# Glycine max LOC100777656, Protein ROOT HAIR DEFECTIVE 3 homolog [I1KGC2]

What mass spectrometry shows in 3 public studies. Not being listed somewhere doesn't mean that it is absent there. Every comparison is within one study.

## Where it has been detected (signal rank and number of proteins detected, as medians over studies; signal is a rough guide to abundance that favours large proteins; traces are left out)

  radicle	no. 940 of 3100 (1 study)
  root	no. 1300 of 5500 (1 study)
  leaf	no. 4900 of 7200 (1 study)